Fmr1, Fragile X messenger ribonucleoprotein 1 in Rattus norvegicus

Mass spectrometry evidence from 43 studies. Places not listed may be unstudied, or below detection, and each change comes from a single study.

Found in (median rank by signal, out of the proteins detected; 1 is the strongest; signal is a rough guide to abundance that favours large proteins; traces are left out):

- INS-1E cells — rank 1800 of 10000 (1 study)
- cardiomyocytes — rank 1500 of 5500 (1 study)
- INS-1 cells — rank 1500 of 5000 (1 study)
- frontal cortex — rank 1600 of 5800 (2 studies, 1500 to 1700)
- cortical neurons — rank 1800 of 4700 (1 study)
- NR8383 cells — rank 1600 of 3700 (2 studies, 740 to 2500)
- R28 cells — rank 1800 of 4200 (1 study)
- atrial cardiomyocytes — rank 1900 of 4400 (1 study)
- INS-1 832/13 cells — rank 1700 of 3200 (1 study)
- oligodendrocyte precursor cells — rank 1800 of 3400 (1 study)
- kidney — rank 2400 of 6200 (4 studies, 1200 to 3400)
- cardiomyocyte-neuron co-culture — rank 1600 of 2500 (1 study)
- PC12 cells — rank 1700 of 2700 (2 studies, 1200 to 2200)
- cardiac fibroblasts — rank 1800 of 2800 (1 study)
- spleen — rank 1800 of 2600 (1 study)
- testis — rank 1900 of 2900 (3 studies, 1700 to 3100)
- brain — rank 2000 of 3200 (3 studies, 1700 to 2300)
- bone marrow mesenchymal stromal cells — rank 3000 of 7300 (1 study)
- neurointermediate lobe of pituitary — rank 3200 of 7400 (2 studies, 3000 to 3300)
- thymus — rank 2300 of 3800 (1 study)
- primitive heart tube — rank 3400 of 7100 (1 study)
- cultured neuronal cells — rank 3200 of 6300 (1 study)
- hippocampus — rank 3000 of 5600 (5 studies, 2100 to 3500)
- RCS cells — rank 2400 of 3400 (1 study)
- lateral septum — rank 2500 of 3800 (1 study)
- lung — rank 3000 of 5100 (3 studies, 1700 to 3400)
- nucleus accumbens — rank 2900 of 4600 (1 study)
- heart primordium — rank 3700 of 7200 (1 study)
- medial prefrontal cortex — rank 3100 of 4500 (1 study)
- spinal cord — rank 4200 of 7100 (1 study)
- right atrium — rank 3700 of 5700 (1 study)
- left atrium — rank 3800 of 5600 (1 study)
- glomerulus — rank 4000 of 6200 (1 study)
- kidney tubules — rank 4000 of 5900 (1 study)

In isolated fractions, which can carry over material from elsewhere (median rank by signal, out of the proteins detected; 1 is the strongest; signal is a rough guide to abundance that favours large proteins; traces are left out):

- INS-1E cells, nucleus — rank 950 of 9300 (1 study)
- L6 myoblasts, membranes — rank 910 of 6200 (1 study)
- INS-1E cells, membranes — rank 1700 of 9300 (1 study)
- frontal cortex, synaptosomes — rank 1900 of 6700 (1 study)

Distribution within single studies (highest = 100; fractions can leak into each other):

- fractions of INS-1E cells: nucleus 100, whole 30, membranes 25, cytoplasm 11

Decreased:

- 7-day myotubes vs undifferentiated myoblasts [membrane-enriched fraction of rat L6 myoblast cell line differentiated into myotubes]: 1.6-fold (n=3)
- morphine (10 mg/kg daily, 10 days) vs saline control [liver microsomal fraction of adult male Wistar rats]: 1.9-fold (n=3)

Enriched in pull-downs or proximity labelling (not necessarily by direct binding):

- UV crosslinked vs non-crosslinked, phenylephrine-treated cells [RNA-interactome-capture pull-downs from cultured neonatal rat cardiomyocytes]: 12-fold (n=2)
- PDE3A1-mCherry pull-down vs mCherry alone [RFP-Trap pull-downs from neonatal rat ventricular myocytes]: 2.2-fold (n=3)

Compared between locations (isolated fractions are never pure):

- cardiac fibroblasts vs cardiomyocytes [Rattus norvegicus]: 2.8-fold higher (n=3)
- cytoplasm vs total lysate [Rattus norvegicus INS-1E cells]: 3.8-fold lower (n=3)
- nucleus vs total lysate [Rattus norvegicus INS-1E cells]: 3-fold higher (n=3)